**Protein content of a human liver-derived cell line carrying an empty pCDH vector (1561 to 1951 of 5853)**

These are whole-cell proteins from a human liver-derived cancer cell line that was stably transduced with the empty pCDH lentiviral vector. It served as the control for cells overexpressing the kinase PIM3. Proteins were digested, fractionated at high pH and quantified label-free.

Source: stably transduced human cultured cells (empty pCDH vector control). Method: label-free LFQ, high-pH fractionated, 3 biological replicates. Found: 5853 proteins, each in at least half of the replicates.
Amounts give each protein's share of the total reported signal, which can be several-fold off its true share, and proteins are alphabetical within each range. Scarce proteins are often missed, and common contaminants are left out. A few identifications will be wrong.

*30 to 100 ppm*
- AAMP – Angio-associated migratory cell protein
- ABCC2 – ATP-binding cassette sub-family C member 2
- ABRACL – Costars family protein ABRACL
- ACADSB – Short/branched chain specific acyl-CoA dehydrogenase, mitochondrial
- ACBD5 – Acyl-CoA-binding domain-containing protein 5
- ACSL5 – Long-chain-fatty-acid--CoA ligase 5
- ADD1 – Alpha-adducin
- ADK – Adenosine kinase
- AK6 – Adenylate kinase isoenzyme 6
- AKAP8 – A-kinase anchor protein 8
- AKR7A2 – Aflatoxin B1 aldehyde reductase member 2
- ALDH16A1 – Aldehyde dehydrogenase family 16 member A1
- ALDH3A2 – Aldehyde dehydrogenase family 3 member A2
- ALDH6A1 – Methylmalonate-semialdehyde/malonate-semialdehyde dehydrogenase [acylating], mitochondrial
- ALG8 – Dolichyl pyrophosphate Glc1Man9GlcNAc2 alpha-1,3-glucosyltransferase
- ANAPC1 – Anaphase-promoting complex subunit 1
- ANAPC7 – Anaphase-promoting complex subunit 7
- ANKHD1 – Ankyrin repeat and KH domain-containing protein 1
- ANKRD36/ANKRD36B/ANKRD36C – Ankyrin repeat domain-containing protein 36A
- ANLN – Anillin
- AP3M1 – AP-3 complex subunit mu-1
- APP – Amyloid-beta precursor protein
- APPL1 – DCC-interacting protein 13-alpha
- ARF6 – ADP-ribosylation factor 6
- ARMC6 – Armadillo repeat-containing protein 6
- ARMT1 – Damage-control phosphatase ARMT1
- ARPC4 – Actin-related protein 2/3 complex subunit 4
- ARPC5 – Actin-related protein 2/3 complex subunit 5
- ARRB1 – Beta-arrestin-1
- ASAH1 – Acid ceramidase
- ASPH – Aspartyl/asparaginyl beta-hydroxylase
- ATP13A1 – Endoplasmic reticulum transmembrane helix translocase
- ATP5ME – ATP synthase F(0) complex subunit e, mitochondrial
- ATP5MF – ATP synthase F(0) complex subunit f, mitochondrial
- ATP6V0A1 – V-type proton ATPase 116 kDa subunit a 1
- ATP6V0D1 – V-type proton ATPase subunit d 1
- ATP6V1E1 – V-type proton ATPase subunit E 1
- ATXN2 – Ataxin-2
- BCAT1 – Branched-chain-amino-acid aminotransferase, cytosolic
- BTAF1 – TATA-binding protein-associated factor 172
- BTF3L4 – Transcription factor BTF3 homolog 4
- BYSL – Bystin
- CAMK2D – Calcium/calmodulin-dependent protein kinase type II subunit delta
- CAP2 – Adenylyl cyclase-associated protein 2
- CAPN2 – Calpain-2 catalytic subunit
- CARM1 – Histone-arginine methyltransferase CARM1
- CARMIL1 – F-actin-uncapping protein LRRC16A
- CCDC50 – Coiled-coil domain-containing protein 50
- CCDC86 – Coiled-coil domain-containing protein 86
- CDC73 – Parafibromin
- CDK11B/CDK11A – Cyclin-dependent kinase 11B
- CELF1 – CUGBP Elav-like family member 1
- CEP43 – Centrosomal protein 43
- CHCHD2/CHCHD2P9 – Coiled-coil-helix-coiled-coil-helix domain-containing protein 2
- CHLSN – Protein cholesin
- CIAO1 – Probable cytosolic iron-sulfur protein assembly protein CIAO1
- CIAO2B – Cytosolic iron-sulfur assembly component 2B
- CISD2 – CDGSH iron-sulfur domain-containing protein 2
- CLASP1 – CLIP-associating protein 1
- CLIP2 – CAP-Gly domain-containing linker protein 2
- CLPP – ATP-dependent Clp protease proteolytic subunit, mitochondrial
- CORO7 – Coronin-7
- COX20 – Cytochrome c oxidase assembly protein COX20, mitochondrial
- COX6A1 – Cytochrome c oxidase subunit 6A1, mitochondrial
- CPT2 – Carnitine O-palmitoyltransferase 2, mitochondrial
- CSK – Tyrosine-protein kinase CSK
- CSTF3 – Cleavage stimulation factor subunit 3
- CTPS2 – CTP synthase 2
- CTR9 – RNA polymerase-associated protein CTR9 homolog
- CUL1 – Cullin-1
- CUL2 – Cullin-2
- CUL3 – Cullin-3
- CUL4A – Cullin-4A
- CUTA – Protein CutA
- CWF19L1 – CWF19-like protein 1
- CXADR – Coxsackievirus and adenovirus receptor
- CYB5A – Cytochrome b5
- DCPS – m7GpppX diphosphatase
- DCUN1D1 – DCN1-like protein 1
- DDRGK1 – DDRGK domain-containing protein 1
- DDT/DDTL – D-dopachrome decarboxylase
- DDX39A – ATP-dependent RNA helicase DDX39A
- DDX47 – Probable ATP-dependent RNA helicase DDX47
- DDX49 – Probable ATP-dependent RNA helicase DDX49
- DDX56 – Probable ATP-dependent RNA helicase DDX56
- DFFA – DNA fragmentation factor subunit alpha
- DIABLO – Diablo IAP-binding mitochondrial protein
- DIP2B – Disco-interacting protein 2 homolog B
- DNAJC13 – DnaJ homolog subfamily C member 13
- DNAJC9 – DnaJ homolog subfamily C member 9
- DNTTIP2 – Deoxynucleotidyltransferase terminal-interacting protein 2
- DOCK7 – Dedicator of cytokinesis protein 7
- DPH5 – Diphthine methyl ester synthase
- DRAP1 – Dr1-associated corepressor
- DYNLRB1/DYNLRB2 – Dynein light chain roadblock-type 1
- EHD4 – EH domain-containing protein 4
- EHHADH – Peroxisomal bifunctional enzyme
- EIF2AK2 – Interferon-induced, double-stranded RNA-activated protein kinase
- EIF2B1 – Translation initiation factor eIF2B subunit alpha
- EIF2B5 – Translation initiation factor eIF2B subunit epsilon
- ELP1 – Elongator complex protein 1
- EMC2 – ER membrane protein complex subunit 2
- EMD – Emerin
- ENOPH1 – Enolase-phosphatase E1
- EPS8L2 – Epidermal growth factor receptor kinase substrate 8-like protein 2
- ETHE1 – Persulfide dioxygenase ETHE1, mitochondrial
- EXOSC2 – Exosome complex component RRP4
- EXOSC3 – Exosome complex component RRP40
- EXOSC8 – Exosome complex component RRP43
- FAHD2A – Oxaloacetate tautomerase FAHD2A, mitochondrial
- FAM114A2 – Protein FAM114A2
- FAM120A – Constitutive coactivator of PPAR-gamma-like protein 1
- FAM136A – Protein FAM136A
- FAM98A – Protein FAM98A
- FAM98B – Protein FAM98B
- FASTKD5 – FAST kinase domain-containing protein 5, mitochondrial
- FDFT1 – Squalene synthase
- FECH – Ferrochelatase, mitochondrial
- FERMT2 – Fermitin family homolog 2
- FNDC3A – Fibronectin type-III domain-containing protein 3A
- GAPVD1 – GTPase-activating protein and VPS9 domain-containing protein 1
- GAR1 – H/ACA ribonucleoprotein complex subunit 1
- GCSH – Glycine cleavage system H protein, mitochondrial
- GDI1 – Rab GDP dissociation inhibitor alpha
- GET3 – ATPase GET3
- GET4 – Golgi to ER traffic protein 4 homolog
- GGCT – Gamma-glutamylcyclotransferase
- GLDC – Glycine dehydrogenase (decarboxylating), mitochondrial
- GLRX – Glutaredoxin-1
- GLRX5 – Glutaredoxin-related protein 5, mitochondrial
- GMPPB – Mannose-1-phosphate guanylyltransferase catalytic subunit beta
- GMPR2 – GMP reductase 2
- GNPAT – Dihydroxyacetone phosphate acyltransferase
- GOLGA5 – Golgin subfamily A member 5
- GOLPH3 – Golgi phosphoprotein 3
- GON7 – EKC/KEOPS complex subunit GON7
- GSS – Glutathione synthetase
- GSTK1 – Glutathione S-transferase kappa 1
- GSTM2 – Glutathione S-transferase Mu 2
- GTF2B – Transcription initiation factor IIB
- GTF2F1 – General transcription factor IIF subunit 1
- GTF3C1 – General transcription factor 3C polypeptide 1
- GYG1 – Glycogenin-1
- H1-0 – Histone H1.0
- HDAC1 – Histone deacetylase 1
- HDDC2 – 5'-deoxynucleotidase HDDC2
- HDGFL2 – Hepatoma-derived growth factor-related protein 2
- HDHD5 – Haloacid dehalogenase-like hydrolase domain-containing 5
- HEATR3 – HEAT repeat-containing protein 3
- HEBP2 – Heme-binding protein 2
- HEXA – Beta-hexosaminidase subunit alpha
- HEXIM1 – Protein HEXIM1
- HIBCH – 3-hydroxyisobutyryl-CoA hydrolase, mitochondrial
- HK1 – Hexokinase-1
- HK2 – Hexokinase-2
- HLA-A – HLA class I histocompatibility antigen, A alpha chain
- HMBS – Porphobilinogen deaminase
- HMGB2 – High mobility group protein B2
- HNMT – Histamine N-methyltransferase
- HP1BP3 – Heterochromatin protein 1-binding protein 3
- HSPA14 – Heat shock 70 kDa protein 14
- HSPA2 – Heat shock-related 70 kDa protein 2
- HTATSF1 – 17S U2 SnRNP complex component HTATSF1
- IDH3A – Isocitrate dehydrogenase [NAD] subunit alpha, mitochondrial
- IFT27 – Intraflagellar transport protein 27 homolog
- IKBIP – Inhibitor of nuclear factor kappa-B kinase-interacting protein
- IL18 – Interleukin-18
- ILK – Scaffold protein ILK
- INTS3 – Integrator complex subunit 3
- IST1 – IST1 homolog
- ITPA – Inosine triphosphate pyrophosphatase
- KDM3B – Lysine-specific demethylase 3B
- KIF21A – Kinesin-like protein KIF21A
- KLC2 – Kinesin light chain 2
- LACTB2 – Endoribonuclease LACTB2
- LARP4 – La-related protein 4
- LAS1L – Ribosomal biogenesis protein LAS1L
- LEMD2 – LEM domain-containing protein 2
- LIMA1 – LIM domain and actin-binding protein 1
- LIMS1 – LIM and senescent cell antigen-like-containing domain protein 1
- LRRC40 – Leucine-rich repeat-containing protein 40
- LSM1 – U6 snRNA-associated Sm-like protein LSm1
- LSM8 – U6 snRNA-associated Sm-like protein LSm8
- LTV1 – Protein LTV1 homolog
- LYAR – Cell growth-regulating nucleolar protein
- LYPLA2 – Acyl-protein thioesterase 2
- MARCKSL1 – MARCKS-related protein
- MARK2 – Serine/threonine-protein kinase MARK2
- MAVS – Mitochondrial antiviral-signaling protein
- MDC1 – Mediator of DNA damage checkpoint protein 1
- MDN1 – Midasin
- METAP2 – Methionine aminopeptidase 2
- MIA2 – Melanoma inhibitory activity protein 2
- MID1 – E3 ubiquitin-protein ligase Midline-1
- MIX23 – Protein MIX23
- MLEC – Malectin
- MPI – Mannose-6-phosphate isomerase
- MRI1 – Methylthioribose-1-phosphate isomerase
- MRPL11 – Large ribosomal subunit protein uL11m
- MRPL37 – Large ribosomal subunit protein mL37
- MRPL45 – Large ribosomal subunit protein mL45
- MRPS18B – Small ribosomal subunit protein mS40
- MRPS27 – Small ribosomal subunit protein mS27
- MRPS35 – Small ribosomal subunit protein mS35
- MRPS9 – Small ribosomal subunit protein uS9m
- MTA2 – Metastasis-associated protein MTA2
- MTCL1 – Microtubule cross-linking factor 1
- MTUS1 – Microtubule-associated tumor suppressor 1
- MYCBP – c-Myc-binding protein
- MYG1 – MYG1 exonuclease
- MYH14 – Myosin-14
- NAA10 – N-alpha-acetyltransferase 10
- NADK2 – NAD kinase 2, mitochondrial
- NCAPH – Condensin complex subunit 2
- NDUFA6 – NADH dehydrogenase [ubiquinone] 1 alpha subcomplex subunit 6
- NDUFB10 – NADH dehydrogenase [ubiquinone] 1 beta subcomplex subunit 10
- NDUFB6 – NADH dehydrogenase [ubiquinone] 1 beta subcomplex subunit 6
- NDUFV2 – NADH dehydrogenase [ubiquinone] flavoprotein 2, mitochondrial
- NEDD8 – Ubiquitin-like protein NEDD8
- NEK9 – Serine/threonine-protein kinase Nek9
- NELFA – Negative elongation factor A
- NENF – Neudesin
- NFS1 – Cysteine desulfurase
- NFU1 – NFU1 iron-sulfur cluster scaffold homolog, mitochondrial
- NHP2 – H/ACA ribonucleoprotein complex subunit 2
- NIT1 – Deaminated glutathione amidase
- NLRP2 – NACHT, LRR and PYD domains-containing protein 2
- NME4 – Nucleoside diphosphate kinase, mitochondrial
- NOL11 – Nucleolar protein 11
- NPC1 – NPC intracellular cholesterol transporter 1
- NPTN – Neuroplastin
- NUCB1 – Nucleobindin-1
- NUDCD1 – NudC domain-containing protein 1
- NUP160 – Nuclear pore complex protein Nup160
- NUP43 – Nucleoporin Nup43
- NUP50 – Nuclear pore complex protein Nup50
- NUP88 – Nuclear pore complex protein Nup88
- NXF1 – Nuclear RNA export factor 1
- OS9 – Protein OS-9
- OXSR1 – Serine/threonine-protein kinase OSR1
- PABPN1 – Polyadenylate-binding protein 2
- PAFAH1B3 – Platelet-activating factor acetylhydrolase IB subunit alpha1
- PAPOLA – Poly(A) polymerase alpha
- PDCD6 – Programmed cell death protein 6
- PDIA5 – Protein disulfide-isomerase A5
- PEA15 – Astrocytic phosphoprotein PEA-15
- PEX19 – Peroxisomal biogenesis factor 19
- PFDN4 – Prefoldin subunit 4
- PFDN6 – Prefoldin subunit 6
- PFN2 – Profilin-2
- PGRMC1 – Membrane-associated progesterone receptor component 1
- PHF5A – PHD finger-like domain-containing protein 5A
- PHF6 – PHD finger protein 6
- PICALM – Phosphatidylinositol-binding clathrin assembly protein
- PIGS – GPI-anchor transamidase component PIGS
- PIN1 – Peptidyl-prolyl cis-trans isomerase NIMA-interacting 1
- PIN4 – Peptidyl-prolyl cis-trans isomerase NIMA-interacting 4
- PIP4K2C – Phosphatidylinositol 5-phosphate 4-kinase type-2 gamma
- PLD1 – Phospholipase D1
- PLPBP – Pyridoxal phosphate homeostasis protein
- PLRG1 – Pleiotropic regulator 1
- POFUT1 – GDP-fucose protein O-fucosyltransferase 1
- POLD1 – DNA polymerase delta catalytic subunit
- POLDIP3 – Polymerase delta-interacting protein 3
- POLR2C – DNA-directed RNA polymerase II subunit RPB3
- POLR2H – DNA-directed RNA polymerases I, II, and III subunit RPABC3
- PPFIA1 – Liprin-alpha-1
- PPP1R12A – Protein phosphatase 1 regulatory subunit 12A
- PPP1R14B – Protein phosphatase 1 regulatory subunit 14B
- PPP5C – Serine/threonine-protein phosphatase 5
- PPP6C – Serine/threonine-protein phosphatase 6 catalytic subunit
- PRKAA1 – 5'-AMP-activated protein kinase catalytic subunit alpha-1
- PRKRA – Interferon-inducible double-stranded RNA-dependent protein kinase activator A
- PRRC2A – Protein PRRC2A
- PSMB6 – Proteasome subunit beta type-6
- PSMD10 – 26S proteasome non-ATPase regulatory subunit 10
- PSMD8 – 26S proteasome non-ATPase regulatory subunit 8
- PSMD9 – 26S proteasome non-ATPase regulatory subunit 9
- PSMF1 – Proteasome inhibitor PI31 subunit
- PTCD3 – Small ribosomal subunit protein mS39
- PTER – N-acetyltaurine hydrolase
- PTPA – Serine/threonine-protein phosphatase 2A activator
- PWP1 – Periodic tryptophan protein 1 homolog
- PYM1 – Partner of Y14 and mago
- QKI – KH domain-containing RNA-binding protein QKI
- QNG1 – Queuosine 5'-phosphate N-glycosylase/hydrolase
- RAB29 – Ras-related protein Rab-7L1
- RAB3GAP1 – Rab3 GTPase-activating protein catalytic subunit
- RAB3GAP2 – Rab3 GTPase-activating protein non-catalytic subunit
- RBM27 – RNA-binding protein 27
- REXO2 – Oligoribonuclease, mitochondrial
- RMDN3 – Regulator of microtubule dynamics protein 3
- RO60 – RNA-binding protein RO60
- ROCK2 – Rho-associated protein kinase 2
- RPA2 – Replication protein A 32 kDa subunit
- RPF2 – Ribosome production factor 2 homolog
- RPL28 – Large ribosomal subunit protein eL28
- RRP1 – Ribosomal RNA processing protein 1 homolog A
- SACM1L – Phosphatidylinositol-3-phosphatase SAC1
- SCAMP2 – Secretory carrier-associated membrane protein 2
- SCAMP3 – Secretory carrier-associated membrane protein 3
- SCD – Stearoyl-CoA desaturase
- SEC24A – Protein transport protein Sec24A
- SEC24D – Protein transport protein Sec24D
- SEC62 – Translocation protein SEC62
- SEH1L – Nucleoporin SEH1
- SEPTIN6 – Septin-6
- SGTA – Small glutamine-rich tetratricopeptide repeat-containing protein alpha
- SH3GL1 – Endophilin-A2
- SH3GLB1 – Endophilin-B1
- SLC25A1 – Tricarboxylate transport protein, mitochondrial
- SLC38A2 – Sodium-coupled neutral amino acid symporter 2
- SLC4A1AP – Kanadaptin
- SMARCC1 – SWI/SNF complex subunit SMARCC1
- SNRPG/SNRPGP15 – Small nuclear ribonucleoprotein G
- SNX6 – Sorting nexin-6
- SORT1 – Sortilin
- SPCS1 – Signal peptidase complex subunit 1
- SPCS2 – Signal peptidase complex subunit 2
- SRI – Sorcin
- SRRM1 – Serine/arginine repetitive matrix protein 1
- SRSF10 – Serine/arginine-rich splicing factor 10
- SRSF11 – Serine/arginine-rich splicing factor 11
- SRSF5 – Serine/arginine-rich splicing factor 5
- SRSF6 – Serine/arginine-rich splicing factor 6
- STK24 – Serine/threonine-protein kinase 24
- SUGP2 – SURP and G-patch domain-containing protein 2
- SWAP70 – Switch-associated protein 70
- SYMPK – Symplekin
- TAF15 – TATA-binding protein-associated factor 2N
- TASOR – Protein TASOR
- TBCB – Tubulin-folding cofactor B
- TBCD – Tubulin-specific chaperone D
- THOC1 – THO complex subunit 1
- THUMPD1 – THUMP domain-containing protein 1
- TIAL1 – Nucleolysin TIAR
- TIMM50 – Mitochondrial import inner membrane translocase subunit TIM50
- TIMM8A – Mitochondrial import inner membrane translocase subunit Tim8 A
- TIMM9 – Mitochondrial import inner membrane translocase subunit Tim9
- TKFC – Triokinase/FMN cyclase
- TLN2 – Talin-2
- TMED2 – Transmembrane emp24 domain-containing protein 2
- TMED4 – Transmembrane emp24 domain-containing protein 4
- TMED7 – Transmembrane emp24 domain-containing protein 7
- TMEM263 – Transmembrane protein 263
- TMT1B – Thiol S-methyltransferase TMT1B
- TNKS1BP1 – 182 kDa tankyrase-1-binding protein
- TNPO3 – Transportin-3
- TOR1AIP2 – Torsin-1A-interacting protein 2
- TPP1 – Tripeptidyl-peptidase 1
- TPX2 – Targeting protein for Xklp2
- TRIP11 – Thyroid receptor-interacting protein 11
- TRIP12 – E3 ubiquitin-protein ligase TRIP12
- TRMT112 – Multifunctional methyltransferase subunit TRM112-like protein
- TRMT6 – tRNA (adenine(58)-N(1))-methyltransferase non-catalytic subunit TRM6
- TSNAX – Translin-associated protein X
- TSPAN6 – Tetraspanin-6
- TSR1 – Pre-rRNA-processing protein TSR1 homolog
- TTC1 – Tetratricopeptide repeat protein 1
- TUBB6 – Tubulin beta-6 chain
- U2SURP – U2 snRNP-associated SURP motif-containing protein
- UBAP2 – Ubiquitin-associated protein 2
- UBE4B – Ubiquitin conjugation factor E4 B
- UBQLN4 – Ubiquilin-4
- UFD1 – Ubiquitin recognition factor in ER-associated degradation protein 1
- UFM1 – Ubiquitin-fold modifier 1
- UQCRFS1/UQCRFS1P1 – Cytochrome b-c1 complex subunit Rieske, mitochondrial
- UQCRH – Cytochrome b-c1 complex subunit 6, mitochondrial
- USP10 – Ubiquitin carboxyl-terminal hydrolase 10
- USP24 – Ubiquitin carboxyl-terminal hydrolase 24
- UTP14A – U3 small nucleolar RNA-associated protein 14 homolog A
- VBP1 – Prefoldin subunit 3
- VPS13C – Intermembrane lipid transfer protein VPS13C
- VPS16 – Vacuolar protein sorting-associated protein 16 homolog
- VRK1 – Serine/threonine-protein kinase VRK1
- WASHC2A – WASH complex subunit 2A
- WDHD1 – WD repeat and HMG-box DNA-binding protein 1
- WDR36 – WD repeat-containing protein 36
- WDR43 – WD repeat-containing protein 43
- WDR5 – WD repeat-containing protein 5
- WDR75 – WD repeat-containing protein 75
- WNK1 – Serine/threonine-protein kinase WNK1
- XPOT – Exportin-T
- YAP1 – Transcriptional coactivator YAP1
- YES1 – Tyrosine-protein kinase Yes
- YKT6 – Synaptobrevin homolog YKT6
- YTHDF3 – YTH domain-containing family protein 3
- ZC3H14 – Zinc finger CCCH domain-containing protein 14
- ZC3H15 – Zinc finger CCCH domain-containing protein 15
- ZC3HAV1L – Zinc finger CCCH-type antiviral protein 1-like
- ZW10 – Centromere/kinetochore protein zw10 homolog